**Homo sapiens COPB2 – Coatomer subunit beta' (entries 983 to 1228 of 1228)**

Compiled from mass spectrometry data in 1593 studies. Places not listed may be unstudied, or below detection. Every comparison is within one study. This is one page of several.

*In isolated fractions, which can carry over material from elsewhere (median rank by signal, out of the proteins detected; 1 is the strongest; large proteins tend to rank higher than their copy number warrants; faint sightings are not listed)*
- COLO 205 cells, extracellular vesicles: rank 410 of 2100 (1 study)
- LNCaP cells, extracellular vesicles: rank 560 of 3800 (1 study)
- pancreatic cancer cells, culture medium: rank 330 of 1300 (1 study)
- LoVo cells, extracellular vesicles: rank 400 of 2000 (1 study)
- cerebral cortex, synaptoneurosomes: rank 680 of 5400 (1 study)
- RPMI 8226 cells, cell surface: rank 500 of 2900 (2 studies)
- IMR-90 cells, soluble fraction: rank 800 of 7100 (1 study)
- MDA-MB-231 cells, cytosol: rank 620 of 4200 (1 study)
- MOLM-14 cells, extracellular vesicles: rank 500 of 2800 (1 study)
- fetal cortex cerebroids, soluble ECM fraction: rank 510 of 2800 (1 study)
- SW480 cells, extracellular vesicles: rank 430 of 2000 (1 study)
- iPSC-derived cardiac fibroblast matrix, decellularized extracellular matrix: rank 730 of 5700 (1 study)
- naive pluripotent stem cells, chromatin: rank 720 of 5600 (1 study)
- OE21 cells, culture medium: rank 340 of 1200 (1 study)
- placenta, extracellular matrix: rank 320 of 1100 (1 study)
- PANC-1 cells, culture medium: rank 460 of 2200 (2 studies, 360 to 560)
- glioblastoma cells, culture medium: rank 470 of 2300 (2 studies, 430 to 520)
- MDS-L cells, nucleus: rank 490 of 2400 (1 study)
- U2OS cells, nucleus: rank 570 of 3100 (1 study)
- HEK293F cells, cytosol: rank 550 of 2900 (1 study)
- Caco-2 cells, culture medium: rank 470 of 2100 (2 studies, 410 to 520)
- HT-29 cells, extracellular vesicles: rank 500 of 2300 (1 study)
- HUVEC, extracellular matrix deposit: rank 430 of 1700 (1 study)
- HCT116 cells, membranes: rank 590 of 3100 (2 studies, 480 to 700)
- LS1034 cells, culture medium: rank 800 of 5700 (1 study)
- colorectal cancer organoids, culture medium: rank 640 of 3700 (1 study)
- trophectoderm stem cells, extracellular vesicles: rank 510 of 2300 (1 study)
- A549 cells, late endosomes (Homo sapiens with Influenza A virus): rank 930 of 7200 (1 study)
- HEK293 cells, culture medium: rank 550 of 2500 (1 study)
- HEK293T cells, culture medium: rank 430 of 1600 (1 study)
- liver, low-speed pellet: rank 660 of 3600 (1 study)
- ascites, extracellular vesicles: rank 540 of 2400 (2 studies, 340 to 740)
- A549 cells, early endosomes (Homo sapiens with Influenza A virus): rank 970 of 7400 (1 study)
- pancreatic ductal adenocarcinoma cells, secretome: rank 630 of 3100 (1 study)
- KE-37 cells, centrosomes: rank 620 of 3000 (1 study)
- RPE1 cells, chromatin: rank 770 of 4600 (1 study)
- 3D bone model, culture medium: rank 540 of 2300 (1 study)
- MIA PaCa-2 cells, culture medium: rank 580 of 2600 (2 studies, 560 to 610)
- EBV B lymphoblastoid cells, cell surface: rank 600 of 2700 (1 study)
- rhabdomyosarcoma cells, membranes: rank 790 of 4500 (1 study)
- pancreatic cancer cell lines, cell surface: rank 700 of 3600 (1 study)
- apoptotic bodies, extracellular vesicles: rank 570 of 2200 (1 study)
- BEAS-2B cells, cytoplasm: rank 740 of 3800 (1 study)
- HS-5 cells, culture medium: rank 540 of 1900 (1 study)
- MOLM-13 cells, mitochondria: rank 570 of 2100 (1 study)
- LAPC-4 cells, extracellular vesicles: rank 930 of 5600 (1 study)
- angular gyrus, sarkosyl-insoluble fraction: rank 1100 of 7500 (1 study)
- appendix, lysosome-enriched fraction: rank 580 of 2100 (1 study)
- KG-1a cells, SMA-resistant membranes: rank 650 of 2700 (1 study)
- AMO-1 cells, cell surface: rank 720 of 3000 (2 studies, 560 to 880)
- fetal cortex cerebroids, cellular CHAPS-soluble fraction: rank 680 of 2700 (1 study)
- HCT116 cells, culture medium: rank 650 of 2400 (2 studies, 620 to 680)
- HT-29 cells, culture medium: rank 620 of 2200 (1 study)
- PANC-1 cells, extracellular vesicles: rank 680 of 2500 (1 study)
- U937 cells, culture medium: rank 620 of 2100 (1 study)
- HCT116 cells, nucleus: rank 740 of 2900 (2 studies, 430 to 1000)
- SW480 cells, culture medium: rank 990 of 5100 (1 study)
- U2OS cells, microtubule-enriched residue: rank 750 of 2800 (1 study)
- ARH-77 cells, cell surface: rank 710 of 2500 (1 study)
- NGP cells, plasma membrane: rank 1100 of 5500 (1 study)
- SH-SY5Y cells, mitochondria: rank 780 of 3000 (1 study)
- KBM-7 cells, chromatin: rank 830 of 3200 (1 study)
- spinal cord, synaptoneurosomes: rank 1100 of 5500 (1 study)
- iPSC-derived motor neurons, synaptosomes: rank 880 of 3300 (1 study)
- 16HBE14o- cells, microvesicles: rank 950 of 3800 (1 study)
- iPSC-derived astrocytes, culture medium: rank 870 of 3100 (1 study)
- iPSC-derived astrocytes, extracellular vesicles: rank 810 of 2700 (1 study)
- MM.1S cells, cell surface: rank 840 of 2900 (1 study)
- neuroblastoma xenograft, plasma membrane: rank 1100 of 4400 (1 study)
- HEK293 cells, nucleoplasm: rank 1100 of 4000 (1 study)
- MDA-MB-231 cells, membranes: rank 1100 of 4300 (1 study)
- iPSC-derived astrocytes, extracellular vesicles (Homo sapiens with JC polyomavirus): rank 1100 of 3600 (1 study)
- glioblastoma cells, mitochondria-associated membranes: rank 1600 of 7500 (1 study)
- NB-EBC1 cells, plasma membrane: rank 1400 of 5000 (1 study)
- MDA-MB-231 cells, nucleus: rank 1300 of 4600 (1 study)

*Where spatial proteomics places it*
- cytosol: NCI-H2009 cells, THP-1 cells, HaCaT cells, iPSC-CMs
- dense cytosol: MRC-5 cells, fibroblasts
- cytoplasm: MRC-5 cells, fibroblasts, HCT116 cells

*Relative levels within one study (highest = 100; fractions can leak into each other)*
- thyroid cancer cells 100, kidney cancer cell lines 83, pleura cancer cell lines 76, soft tissue cancer cell lines 64, down to autonomic ganglia cancer cell lines 36
- foreskin fibroblasts 100, embryoid bodies 60, induced pluripotent stem cells 49
- EBV B lymphoblastoid cells cell surface 100, TOM-1 cells cell surface 69, SUP-B15 cells cell surface 63, REH cells cell surface 62, down to BEL-1 cells cell surface 39
- Mono-Mac-6 cells 100, SD-1 cells 94, MM6 cells 93, THP-1 cells 90, down to RS4;11 cells 43
- iPSC-derived endothelial cells 100, HUVEC 82, induced pluripotent stem cells 36
- fractions of trophectoderm stem cells: nanovesicles 100, whole 46, extracellular vesicles 20
- PLC/PRF/5 cells 100, SNU-387 cells 89, SNU-182 cells 78, HuH-6 cells 78, down to HLE cells 43
- SW1990 cells 100, Panc 10.05 cells 94, AsPC-1 cells 88, PANC-1 cells 76, down to HPAC cells 56
- PLC/PRF/5 cells 100, SNU-387 cells 88, Huh-6 cells 78, SNU-182 cells 78, down to HLE cells 43
- GIN28 cells 100, GIN31 cells 77, astrocytes 70, GIN8 cells 47
- GIN28 cells membranes 100, astrocytes membranes 55, GIN31 cells membranes 51, GIN8 cells membranes 42
- bone marrow reticulocytes 100, reticulocytes 38
- fractions of neural stem cells: cytosol 100, whole 91, nucleus 43
- fractions of MDA-MB-231 cells: small extracellular vesicles 100, blebbisomes 67, large extracellular vesicles 46, motile vesicles 42

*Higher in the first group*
- PeS-9 (4 µM, 48 h) vs DMSO vehicle — human 22Rv1 prostate cancer cells — 2× (n=3)
- actinomycin D + nutlin-3a vs untreated — human A549 lung carcinoma cells (lysate) — 1.7× (n=3)
- bone marrow (immature) reticulocytes vs circulating reticulocytes — human bone marrow reticulocytes vs human circulating reticulocytes isolated from peripheral blood — 2.5× (n=4)
- SARS-CoV-2 infection (24 h) vs mock — human Calu-3 cells — 1.4× (n=3)
- p53 and p62 double knockdown vs control shRNA — cultured human cancer cells carrying mutant p53 R273H — 1.5× (n=2)
- FBL knockdown vs scrambled control, 96 h — cultured human cells — 1.4× (n=3)
- AIFM1 knockout vs wild type — AIFM1 complex size-exclusion fractions (100-200 kDa) of lysates from human HEK293T cells — 1.6× (n=4)
- MG132 vs DMSO in complete medium — human HEK293T cells — 1.6× (n=4)
- MG132 vs DMSO in cysteine-free medium — human HEK293T cells — 2.3× (n=4)
- day 12 of hepatogenic differentiation vs day 0 undifferentiated — human induced pluripotent stem cells undergoing hepatogenic differentiation — 1.9× (n=4)
- day 12 of HC3X differentiation vs day 0 undifferentiated — human induced pluripotent stem cells undergoing hepatogenic differentiation — 1.9× (n=4)
- day 20 of HC3X differentiation vs day 0 undifferentiated — human induced pluripotent stem cells undergoing hepatogenic differentiation — 1.8× (n=4)
- induced hepatocytes vs iPSCs, both control — induced hepatocytes differentiated from human iPSCs in culture vs human induced pluripotent stem cells — 2.3× (n=5)
- JC polyomavirus infection (day 28) vs mock infection — small extracellular vesicles from the supernatant of human iPSC-derived astrocytes — 2× (n=4)
- TNFα and IL-1β stimulation (14 days) vs unstimulated — small extracellular vesicles from the supernatant of human iPSC-derived astrocytes — 1.7× (n=5)
- iPSC-derived endothelial cells (day 21) vs undifferentiated iPSCs — human iPSC-derived endothelial cells vs human induced pluripotent stem cells — 2.5× (n=3)
- day 17 of differentiation vs day 0 — human induced pluripotent stem cells differentiated into keratinocytes in culture — 1.8× (n=5)
- day 3 vs day 0 of doxycycline-induced NGN3 differentiation — human NGN3-inducible iPSC-derived neurons (NGN3m line) differentiated in culture — 1.5× (n=3)
- day 4 of differentiation vs day 0 iPSCs — human Ff-I01 iPSCs differentiated into hepatocyte-like cells in 2D culture — 1.4× (n=2)
- day 13 of differentiation vs day 0 iPSCs — human Ff-I01 iPSCs differentiated into hepatocyte-like cells in 2D culture — 1.5× (n=3)
- day 17 of differentiation vs day 0 iPSCs — human Ff-I01 iPSCs differentiated into hepatocyte-like cells in 2D culture — 1.5× (n=2)
- day 21 of differentiation vs day 0 iPSCs — human Ff-I01 iPSCs differentiated into hepatocyte-like cells in 2D culture — 2× (n=3)
- 10 nM R1881 vs ethanol vehicle — human LNCaP cells grown in charcoal-stripped serum medium — 1.7× (n=3)
- lung adenocarcinoma vs matched adjacent normal lung — surgically resected lung tissue from lung adenocarcinoma patients — 1.9× (n=22)
- fibrotic honeycomb airways vs non-fibrotic control airways — airway cells laser-microdissected from human lung tissue sections — 1.8× (n=6)
- TGF-β1 (10 days) vs untreated — human MCF10A cells — 1.5× (n=2)
- co-culture with neural progenitor cells vs spheroids alone — human MCF-7 breast cancer cells FACS-sorted from 3D spheroids — 1.5× (n=4)
- palbociclib (7 days) vs DMSO, in serum-containing medium — human MDA-MB-231 breast cancer cells — 1.5× (n=2)
- palbociclib (7 days) vs DMSO, serum-free medium for the last 24 h — human MDA-MB-231 breast cancer cells — 1.4× (n=3)
- palbociclib (7 days) vs DMSO — serum-free culture medium of human MDA-MB-231 breast cancer cells — 1.5× (n=3)
- doxycycline-induced CDS2 knockout vs DMSO vehicle — human OMM2.5 uveal melanoma cells expressing Cas9 with a doxycycline-inducible CDS2 sgRNA — 1.3× (n=3)
- JWJ-01-306 (5 days) vs DMSO — human pancreatic ductal adenocarcinoma cells — 1.6× (n=3)
- 7 days after wounding vs 1 day after wounding — full-thickness skin biopsies from leg wounds of healthy older adults — 1.5× (n=14)
- abrocitinib 4 weeks vs before treatment, lesional skin — skin tape strips from adults with moderate-to-severe atopic dermatitis, abrocitinib arm — 2.5× (n=11)
- hypoxia vs normoxia, both at pH 6.4 — human SW1222 colorectal cancer cells — 2× (n=3)
- acidic pH 6.4 vs pH 7.4, both in hypoxia — human SW1222 colorectal cancer cells — 1.6× (n=3)
- CPSF6 knockdown vs non-silencing control, both at 39 °C — human U-2 OS osteosarcoma cells — 1.6× (n=4)
- recipients 1 year after transplantation vs donors before transplantation — urine of people in living kidney transplantation — 1.8× (n=4)

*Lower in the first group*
- HIV-1 and SARS-CoV-2 co-infection vs mock — primary human brain astrocytes cultured from healthy cortical tissue — 1.4× (n=3)
- doxycycline-induced anti-PRSS35 shRNA vs anti-PRSS35 shRNA without doxycycline (DMSO) — extracellular matrix purified from cultured human dermal fibroblasts with inducible shRNA, treated with sorbitol — 1.7× (n=3)
- 90 days of differentiation vs undifferentiated stem cells — human neocortex-derived neuroepithelial stem cell cultures — 1.6× (n=3)
- 3D bioreactor vs 2D plate culture, exomeres — conditioned medium of human DiFi colorectal cancer cells — 7.9× (n=3)
- 3D bioreactor vs 2D plate culture, supermeres — conditioned medium of human DiFi colorectal cancer cells — 11× (n=3)
- HNF4A DNA-binding domain deletion vs wild type, at day 9 — hepatic progenitor cells (day 9 of differentiation) derived from human embryonic stem cells — 1.8× (n=4)
- narciclasine (24 h) vs DMSO — human HMC3 microglial cells — 1.6× (n=3)
- 25 µM mitragynine (24 h) vs DMSO vehicle — human HT-29 colorectal adenocarcinoma cells — 1.5× (n=5)
- poliovirus (3 h) vs mock — polysomes isolated from human Huh7 cells — 2.4× (n=3)
- poliovirus (4 h) vs mock — polysomes isolated from human Huh7 cells — 2.7× (n=3)
- day 40 neurons vs undifferentiated iPSCs — human iPSC-derived NGN2-induced glial-free excitatory neurons (igNeurons) differentiated from iPSCs — 1.6× (n=3)
- iPSC 201B7 vs parental dermal fibroblasts — human induced pluripotent stem cells 201B7 vs human dermal fibroblasts HDF1388 in culture — 3× (n=3)
- pro-fibrotic conditions (no bFGF, higher seeding density) vs control (bFGF) — decellularized extracellular matrix deposited by iPSC-derived cardiac fibroblasts — 1.8× (n=3)
- day 7 of differentiation vs day 0 iPSCs — human Ff-I01 iPSCs differentiated into hepatocyte-like cells in 2D culture — 1.3× (n=3)
- formalin-fixed paraffin-embedded vs fresh frozen preservation — WHO grade I meningioma tumour tissue from patients — 1.8× (n=8)
- pancreatoblastoma vs normal — formalin-fixed paraffin-embedded pancreas tissue from people — 2.4× (n=9)
- pancreatic ductal adenocarcinoma vs normal — formalin-fixed paraffin-embedded pancreas tissue from people — 1.8× (n=9)
- pancreatoblastoma vs acinar cell carcinoma — formalin-fixed paraffin-embedded pancreas tissue from people — 1.6× (n=10)
- ST8Sia2 siRNA silencing vs transfection reagent alone, both infected with T. cruzi — human SH-SY5Y neuroblastoma cells infected with Trypanosoma cruzi — 3.2× (n=3)
- TNF plus cycloheximide (24 h) vs before treatment — culture supernatant of human THP-1 cells — 1.7× (n=4)
- H2O2 (60 min) vs untreated — chromatin fraction of human U2OS cells — 1.6× (n=4)

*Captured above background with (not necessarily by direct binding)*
- FLAG-RSK3 pull-down vs empty FLAG vector pull-down — anti-FLAG pull-downs from human 293GP cells — quantified only in FLAG-RSK3 (n=3)
- GST-Spike tail (1237-1273) pull-down vs GST alone — glutathione-Sepharose pull-downs from human 293T cell lysate — 74× (n=3)
- GST-Spike distal tail (1255-1273) pull-down vs GST alone — glutathione-Sepharose pull-downs from human 293T cell lysate — 73× (n=3)
- HA-calnexin pull-down vs HA tag alone, mock-infected — anti-HA pull-downs from human A549 cells constitutively expressing HA-tagged proteins — 8× (n=4)
- 45S rRNA FISH+ labeling vs control — streptavidin pull-downs of biotinylated proteins from fixed human cultured cells — 3× (n=3)
- CBX2 pull-down vs parental control — nuclear extract pull-downs from human diffuse midline glioma cells — 3.7× (n=3)
- BirA*-GR pull-down vs BirA* alone, both vehicle-treated — BioID streptavidin pull-downs of BirA*-GR from human Flp-In T-REx 293 cells vs streptavidin pull-downs of BirA* control from human Flp-In T-REx 293 cells — 5.3× (n=2)
- CD47 pull-down vs control vector — anti-HA pull-downs from human glioblastoma cells — 2× (n=3)
- HA lysosome IP vs FLAG control IP, both DMSO-treated — lysosome immunoprecipitates (LysoIP, HA-tagged) from patient-derived glioblastoma stem-like cells vs FLAG-tag control immunoprecipitates from patient-derived glioblastoma stem-like cells — 2.2× (n=4)
- HA lysosome IP vs FLAG control IP, both mepazine-treated — lysosome immunoprecipitates (LysoIP, HA-tagged) from patient-derived glioblastoma stem-like cells vs FLAG-tag control immunoprecipitates from patient-derived glioblastoma stem-like cells — 3.8× (n=4)
- anti-Protrudin immunoprecipitation vs no-antibody control — immunoprecipitates from DSP-crosslinked human HCT116 cells — 6.8× (n=3)
- wild-type Sec61b pull-down vs control pull-down — Sec61b pull-downs from human HEK293 cells — 9.9× (n=2)
- wild-type Sec61b pull-down with ER stress-inducing drug vs control pull-down — Sec61b pull-downs from human HEK293 cells — 9.6× (n=2)
- GFP-METTL9 pull-down vs GFP alone — GFP-Trap pull-downs from human HEK-293 T-REx Flp-In cells — 3.5× (n=3)
- GFP-MGF360-21R pull-down vs GFP alone — anti-GFP pull-downs from human HEK293 cells infected with ASFV — 4.4× (n=3)
- alkyne probe ABP816 pull-down vs DMSO — streptavidin pull-downs of probe-labelled HEK293 cell lysate — 2× (n=3)
- alkyne probe ABP865 pull-down vs DMSO — streptavidin pull-downs of probe-labelled HEK293 cell lysate — 3× (n=3)
- ALFA-calnexin pull-down vs empty vector pull-down — anti-ALFA pull-downs from human HEK293T CNX knockout cells — quantified only in ALFA-CNX (n=3)
- APEX2-SEC24A vs APEX2 alone, in TECPR2 mutant cells — human 293T cells expressing APEX2 alone or APEX2-tagged ER exit site components — quantified only in MUT SEC24A (n=4)
- APEX2-SEC31A vs APEX2 alone, in TECPR2 mutant cells — human 293T cells expressing APEX2 alone or APEX2-tagged ER exit site components — quantified only in MUT SEC31A (n=4)
- TMEM192-3xHA vs TMEM192-2xFLAG IP, in TECPR2 mutant cells — lysosome immunoprecipitations from human 293T cells expressing tagged TMEM192 — 3.4× (n=4)
- ARL6IP1 homodimer (V1-ARL6IP1/V2-ARL6IP1) pull-down vs Venus control — GFP-Trap pull-downs from human HEK293T cells transiently expressing split-Venus constructs — 3× (n=3)
- PSMA4-BirA* pull-down vs BirA* alone — streptavidin pull-downs from human HEK293T (Flp-In T-REx 293) cells with tetracycline-induced expression of the biotin ligase BirA*, grown with biotin — 2.5× (n=4)
- HA-NS1 (F103/M106, G184) pull-down vs untransfected control — anti-HA pull-downs from human HEK293T cells — 3.1× (n=4)
- AIFM1-HA pull-down vs mock — anti-HA pull-downs from human HEK293T AIFM1 knockout cells — 3.7× (n=4)
- E6AP-Ub conjugate pull-down vs ubiquitin bait pull-down — Strep-Tactin XT pull-downs from human HEK293T cell lysate — quantified only in E6AP-Ub bait (n=3)
- Flag-p62 pull-down vs empty vector pull-down — anti-Flag pull-downs from human HEK293T cells — 13× (n=3)
- AKAP2 pull-down vs empty vector pull-down — Strep-Tactin pull-downs from human HEK293T cells — quantified only in AKAP2 bait (n=3)
- SunTag-tagged PFN1 M114T vs untagged PFN1 M114T — streptavidin pull-downs from methanol-fixed human HEK293T cells expressing profilin 1 variants, labelled in trans with antibody-APEX2 — 3.8× (n=3)
- SunTag-tagged PFN1 G118V vs untagged PFN1 G118V — streptavidin pull-downs from methanol-fixed human HEK293T cells expressing profilin 1 variants, labelled in trans with antibody-APEX2 — 12× (n=3)
- MCP-HSF1-VIRF2 pull-down vs unfused MCP pull-down — anti-FLAG pull-downs from human HEK293T cells expressing dCas9 and a CXCR4-targeting gRNA — 6.1× (n=4)
- MCP-VIRF2-HSF1 pull-down vs unfused MCP pull-down — anti-FLAG pull-downs from human HEK293T cells expressing dCas9 and a CXCR4-targeting gRNA — 6.3× (n=4)
- MCP-MLLx3-HSF1 pull-down vs unfused MCP pull-down — anti-FLAG pull-downs from human HEK293T cells expressing dCas9 and a CXCR4-targeting gRNA — 8.7× (n=4)
- MCP-HSF1-BEL1 pull-down vs unfused MCP pull-down — anti-FLAG pull-downs from human HEK293T cells expressing dCas9 and a CXCR4-targeting gRNA — 8.8× (n=4); this study has 4 more such comparisons
- BBS6-GFP pull-down vs GFP alone — anti-GFP pull-downs from human HEK293T cells transfected with GFP constructs — quantified only in BBS6 bait (n=4)
- NUDT5-3xFlag pull-down vs untagged control pull-down — anti-FLAG pull-downs from human HEK293T cells — 5.7× (n=3, technical repeats)
- NUDT5 Y74F-3xFlag pull-down vs untagged control pull-down — anti-FLAG pull-downs from human HEK293T cells — 2.8× (n=3, technical repeats)
- IRE1α-TurboID vs V5-TurboID control, both with tunicamycin — streptavidin pull-downs of biotinylated proteins from human HMC-1.2 mast cell leukemia cells expressing IRE1α-TurboID vs streptavidin pull-downs of biotinylated proteins from human HMC-1.2 mast cell leukemia cells expressing V5-TurboID — 2× (n=3)
- 3D spheroids (tumor-initiating cell enriched) vs 2D culture — human L3.6pl pancreatic cancer cells — 1.3× (n=2)
- BirA-KINDLIN3 vs wild type, both with biotin — streptavidin pull-downs from human NB4 promyelocytic leukemia cells differentiated with ATRA for 7 days — 18× (n=3)
- BirA-KINDLIN3 vs wild type, both without added biotin — streptavidin pull-downs from human NB4 promyelocytic leukemia cells differentiated with ATRA for 7 days — 6.3× (n=3)

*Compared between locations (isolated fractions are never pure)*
- EV-rich SEC fraction vs bulk protein SEC fraction — Homo sapiens ascites — 4× higher (n=12)
- P1 subpopulation vs unfractionated bulk sEVs — Homo sapiens cardiac progenitor cells extracellular vesicles — 2.1× lower (n=4)
- P2 subpopulation vs unfractionated bulk sEVs — Homo sapiens cardiac progenitor cells extracellular vesicles — 1.6× lower (n=4)
- nucleus vs cytosol, resting cells — Homo sapiens CD4+ T cells — 3.1× lower (n=3)
- membrane/organelle fraction vs cytosol, resting cells — Homo sapiens CD4+ T cells — 1.7× lower (n=3)
- isolated cerebral vessels vs bulk cortical tissue — cortical brain tissue of healthy adult humans — 2.2× higher (n=4)
- nucleus vs cytoplasm in mock-infected cells — Homo sapiens cultured cells — 5.2× lower (n=4)
- cultured fibroblasts vs cultured keratinocytes — Homo sapiens — 1.9× higher (n=5)
- exomeres vs extracellular vesicle pellet, 3D culture — conditioned medium of human DiFi colorectal cancer cells — 7.6× lower (n=3)
- supermeres vs extracellular vesicle pellet, 3D culture — conditioned medium of human DiFi colorectal cancer cells — 19× lower (n=3)
- embryonic stem cells vs foreskin fibroblasts — Homo sapiens — 1.7× lower (n=3)
- fibroblasts vs iPSCs — Homo sapiens — 2.1× higher (n=3)
- foreskin fibroblasts vs H9 embryonic stem cells — Homo sapiens — 1.5× higher (n=3)
- foreskin fibroblasts vs HS980 embryonic stem cells — Homo sapiens — 1.5× higher (n=3)
- nuclear vs cytoplasmic fraction, mock-infected — Homo sapiens foreskin fibroblasts — 6.1× lower (n=3)
- tumor cell regions vs cancer-associated fibroblast regions — Homo sapiens — 1.8× higher (n=3)
- plasma membrane vs crude membrane in hCMEC/D3 cells — Homo sapiens hCMEC/D3 cells — 1.8× lower (n=3)
- HepG2 cells vs PH5CH hepatocytes — Homo sapiens — 1.6× higher (n=3)
- HT-29 cells vs iPSCs — Homo sapiens — 1.4× higher (n=3)
- HUVECs vs iPSCs — Homo sapiens — 2.2× higher (n=3)
- MCF-7 vs HEK293 cells — Homo sapiens — 1.6× higher (n=3)
- MoVes vs small EVs — extracellular vesicles from human MDA-MB-231 breast cancer cells — 2.3× lower (n=3)
- nucleus vs whole cell input — human neural stem cells — 2× lower (n=4)
- nucleus vs cytosol — human neural stem cells — 2.2× lower (n=4)
- stroma vs tumor epithelium — Homo sapiens — 1.6× lower (n=15)
- PC3 vs 22RV1 cells, both vehicle controls in full medium — Homo sapiens — 3× higher (n=2)
- RKO cells vs iPSCs — Homo sapiens — 1.3× higher (n=3)
- small extracellular vesicles vs cell lysate — human SW480 colorectal cancer cells — 4.2× lower (n=3)
- large extracellular vesicles vs cell lysate — human SW480 colorectal cancer cells — 3.9× lower (n=3)
- small extracellular vesicles vs cell lysate — human SW620 colorectal cancer cells — 10× lower (n=3)
- large extracellular vesicles vs cell lysate — human SW620 colorectal cancer cells — 4.1× lower (n=3)
- extracellular vesicles vs whole cell lysate — Homo sapiens trophectoderm stem cells — 2.2× lower (n=6)

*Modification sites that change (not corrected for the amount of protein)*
- K64 GlyGly(K) remnant of ubiquitin and ISG15 conjugation (P35606): ISG15 knockdown vs control — lipid droplets isolated from oleic acid-treated, Mycobacterium tuberculosis-infected human THP-1 macrophages — 2.8× lower (n=3)
- S787 phosphorylation (P35606): USP7 inhibitor (2 h) vs untreated — human retinal pigment epithelial cells — 1.8× higher (n=3)
- S787 phosphorylation (P35606): USP7 inhibitor (4 h) vs untreated — human retinal pigment epithelial cells — 4.5× higher (n=2)
- S787 phosphorylation (P35606): okadaic acid vs untreated — human retinal pigment epithelial cells — 1.5× higher (n=3)
- S859 phosphorylation (P35606): CT45 siRNA vs control siRNA, carboplatin — human 59M ovarian cancer cells — 1.5× lower (n=4)
- S859 phosphorylation (P35606): activation for 6 h vs unstimulated — human Jurkat T cells — 1.8× lower (n=3)
- S859 phosphorylation (P35606): brigatinib (2.5 µM, 24 h) vs untreated — human OVCAR-8 ovarian cancer cells — 1.3× higher (n=3)
- S859 phosphorylation (P35606): okadaic acid vs untreated — human retinal pigment epithelial cells — 1.6× lower (n=3)
- S859 phosphorylation (P35606): DYRK1B-SFB overexpression (doxycycline, 36 h) vs DYRK1B control line — human RPE1 epithelial cells — 1.3× higher (n=2)
- S859 phosphorylation (P35606): SCF (8 min) vs untreated — human skin-derived mast cells cultured from skin — 2.1× higher (n=3)
- S859 phosphorylation (P35606): SCF (30 min) vs untreated — human skin-derived mast cells cultured from skin — 1.7× higher (n=3)
- S859 phosphorylation (P35606): SCF (8 min) vs untreated — human skin-derived mast cells cultured from foreskin tissue — 2.1× higher (n=3)
- S859 phosphorylation (P35606): SCF (30 min) vs untreated — human skin-derived mast cells cultured from foreskin tissue — 1.7× higher (n=3)
- S859 phosphorylation (P35606): MRTX1257 (72 h) vs DMSO — human SW837 colorectal cancer cells — 1.5× higher (n=4)
- S867 phosphorylation (P35606): 2 µM rosiglitazone vs solvent control — differentiated human SGBS adipocytes at day 12 — 1.7× higher (n=4)
- T828 phosphorylation (P35606): 30 min anti-IgM stimulation vs unstimulated, both with DMSO solvent — human BL-2 Burkitt lymphoma cells — 2.3× higher (n=2)
- T828 phosphorylation (P35606): 10% serum (10 min) vs untreated — human cardiac myocytes (HCM) in culture — 4.6× higher (n=4)
- T861 phosphorylation (P35606): tamoxifen-resistant (TAMR) vs parental, both serum-starved and unstimulated — human MCF7 breast cancer cells — 160× higher (n=3)
- T861 phosphorylation (P35606): EGF 5 nM (10 min) vs unstimulated in parental cells — human MCF7 breast cancer cells — 470× higher (n=3)
- T861 phosphorylation (P35606): 10% serum (10 min) vs untreated — human ML-1 cells — 150× lower (n=4)
- T869 phosphorylation (P35606): monkeypox virus infection (24 h) vs mock — human foreskin fibroblast HFF-1 cells — quantified only in MPXV 24 h (n=5)
- T869 phosphorylation (P35606): vvDD-IL2 vaccinia virus infection vs mock — human PANC-1 pancreatic carcinoma cells — 2.4× higher (n=4)